**FAM177A1 Family with sequence similarity 177 member A1 in Sus scrofa**

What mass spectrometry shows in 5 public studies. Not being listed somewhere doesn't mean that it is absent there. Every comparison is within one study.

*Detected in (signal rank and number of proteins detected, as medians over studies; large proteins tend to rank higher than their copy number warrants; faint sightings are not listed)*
- anterior pituitary cells; rank 2000 of 6400 (1 study)
- cerebral cortex; rank 2200 of 4600 (1 study)
- caudate nucleus; rank 2300 of 5100 (1 study)
- pancreatic ductal organoids; rank 3100 of 8300 (1 study)
- endometrium; rank 2500 of 5100 (1 study)
- pituitary gland; rank 2800 of 6400 (1 study)